Title: Mus musculus Tripartite motif-containing protein 26 (Trim26) [Q99PN3]

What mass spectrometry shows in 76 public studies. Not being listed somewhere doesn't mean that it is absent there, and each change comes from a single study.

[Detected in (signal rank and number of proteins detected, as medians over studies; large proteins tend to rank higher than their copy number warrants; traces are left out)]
* MH22a cells  rank 2400 of 6300 (1 study)
* ML-1 cells  rank 2500 of 7100 (1 study)
* pancreas  rank 2900 of 7900 (1 study)
* spleen  rank 3000 of 7100 (2 studies, 2600 to 3400)
* bone marrow-derived macrophages  rank 3200 of 7800 (3 studies, 3000 to 5300)
* embryo head  rank 3100 of 7400 (1 study)
* intestine  rank 2500 of 4500 (1 study)
* ovary  rank 3300 of 7900 (1 study)
* immortalized bone marrow-derived macrophages  rank 2700 of 5100 (1 study)
* colon epithelium (Mus musculus with Citrobacter rodentium)  rank 3000 of 6300 (1 study)
* naive CD4+ T cells  rank 2400 of 3800 (1 study)
* intestinal epithelial cells  rank 3400 of 7300 (1 study)
* jejunum  rank 3600 of 7600 (2 studies, 2300 to 4800)
* γδT17 cells  rank 3200 of 6100 (1 study)
* full-grown oocytes  rank 2800 of 4200 (1 study)
* colon epithelial cells  rank 3700 of 7300 (2 studies, 3300 to 4000)
* cortical astrocytes  rank 3600 of 6500 (1 study)
* iKras PDAC cells  rank 3300 of 5100 (1 study)
* Hepa 1-6 cells  rank 3800 of 6100 (2 studies, 2800 to 4700)
* small intestine  rank 4000 of 6900 (1 study)
* liver  rank 4100 of 7200 (5 studies, 3200 to 5900)
* microglia  rank 4300 of 7400 (1 study)
* N9 microglia  rank 4000 of 6300 (1 study)
* mini-oocytes  rank 4000 of 6000 (1 study)
* embryonic stem cells  rank 4100 of 6100 (7 studies, 1800 to 4400)
* testis  rank 4900 of 8900 (2 studies, 4900 to 5000)
* CD4+ T cells  rank 4400 of 7100 (1 study)
* podocytes  rank 4600 of 7400 (1 study)
* CD8+ T cells  rank 4700 of 7700 (3 studies, 3700 to 5000)
* glomeruli  rank 5300 of 9700 (1 study)
* activated B cells  rank 4800 of 7800 (2 studies, 4700 to 4800)
* spinal cord macrophages  rank 4900 of 8400 (1 study)
* embryonic fibroblasts  rank 5000 of 8300 (4 studies, 3300 to 6100)
* liver sinusoidal endothelial cells  rank 4500 of 6500 (1 study)
* anterior presomitic mesoderm  rank 4900 of 7800 (1 study)
* colon  rank 5200 of 8800 (3 studies, 4800 to 5600)
* posterior presomitic mesoderm  rank 4900 of 7800 (1 study)
* B16-F10 cells  rank 4800 of 7400 (1 study)
* somites  rank 5000 of 7800 (1 study)
* peritoneal macrophages  rank 4700 of 6800 (1 study)
* B cells  rank 5000 of 7500 (1 study)
* thymus  rank 5200 of 8000 (1 study)
* thoracic aorta  rank 5300 of 7900 (1 study)
* IMG microglial cells  rank 5500 of 8100 (1 study)
* fibroblasts  rank 5500 of 7900 (1 study)

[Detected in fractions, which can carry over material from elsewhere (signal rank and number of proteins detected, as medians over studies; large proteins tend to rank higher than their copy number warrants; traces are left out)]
* embryonic stem cells, mitotic chromosomes  rank 900 of 3100 (1 study)

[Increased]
* LPS and IL-4 (24 h) vs naive [CD19+ B cells sorted from lymph nodes of adult C57BL/6 mice]: 2-fold (n=3)
* Compound 27 Elovl1 inhibitor (5 days) vs vehicle [cytoplasmic fraction of bone marrow cells from INR leukemic mice co-cultured with bone marrow endothelial cells]: 1.8-fold (n=3)
* 96 h vs 0 h [mouse embryonic stem cell-derived gastruloids]: quantified only in 96 h (n=3)
* 120 h vs 0 h [mouse embryonic stem cell-derived gastruloids]: quantified only in 120 h (n=3)
* fast food-mimicking diet vs low-fat diet, both at 22 °C for 24 weeks [liver of adult male mice]: 2.6-fold (n=6)
* 32 °C vs 37 °C, both in 350 mOsm/l medium [quiescent primary lung fibroblasts from mice, grown to confluence in culture]: 1.7-fold (n=2)
* poly(I:C) (10 µg/ml, 24 h) vs untrained [macrophages differentiated in culture from mouse Hoxb8 progenitors with M-CSF]: 2-fold (n=4)
* osmotic stress (sucrose 450 mosm/L, 24 h) vs control medium, both Bpgm knockdown [mouse embryonic fibroblast (MEF) cells]: 2.7-fold (n=5)
* tirapazamine-resistant subline (kept in 5 µM tirapazamine) vs parental line [mouse MH22a hepatoma cells]: 1.4-fold (n=3)
* Psmb7 knockout vs ROSA control knockout, untreated [RAW264.7-Dox-Cas9 mouse macrophage cells with Cas9 induced by doxycycline]: 1.6-fold (n=3)
* 4 weeks vs 1 week of age [spleen of C57BL/6J mice]: 1.5-fold (n=10)

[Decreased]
* MYCi361 vs untreated, both activated [primary B cells from mouse lymph nodes]: 1.9-fold (n=3)
* activated vs naive [primary B cells from mouse lymph nodes]: 1.8-fold (n=3)
* anti-IgM (40 h) vs naive [B cells purified from lymph nodes of adult C57BL/6 mice]: 1.6-fold (n=3)
* anti-IgM + anti-CD40 + IL-4 (40 h) vs naive [B cells purified from lymph nodes of adult C57BL/6 mice]: 1.5-fold (n=3)
* CYLD-deficient vs wild-type, day 3 of reprogramming [mouse embryonic fibroblasts and early iPSC colonies during reprogramming with Yamanaka factors]: 2.3-fold (n=3)
* CYLD-deficient vs wild-type, day 4 of reprogramming [mouse embryonic fibroblasts and early iPSC colonies during reprogramming with Yamanaka factors]: 3.6-fold (n=3)
* 200 nM halofuginone (5 h) vs untreated, in eIF2α S/S cells [mouse embryonic fibroblasts with wild-type eIF2α (S/S)]: 1.4-fold (n=2)
* 200 nM halofuginone (5 h) vs untreated, in eIF2α A/A cells [mouse embryonic fibroblasts with non-phosphorylatable eIF2α (S51A, A/A)]: 1.4-fold (n=2)
* 4 weeks vs 1 week of age [kidney of C57BL/6J mice]: 1.5-fold (n=10)
* high-fat diet vs low-fat diet [liver of mice]: 1.6-fold (n=5)
* low arginine vs normal arginine medium, both with GCN2iB [mouse MBEC4 brain microvascular endothelial cells]: 1.5-fold (n=3)
* 4F mini-oocytes (day 21) vs in vivo fully grown oocytes [oocyte-like cells (mini-oocytes) induced in culture from mouse embryonic stem cells vs fully grown oocytes collected from ovaries of mice]: 2.2-fold (n=3)
* zygotene vs leptotene spermatocytes [sorted male germ cells from mouse testis]: 4.5-fold (n=3)
* IRE1 knockout vs wild type [murine T cells]: 1.9-fold (n=3)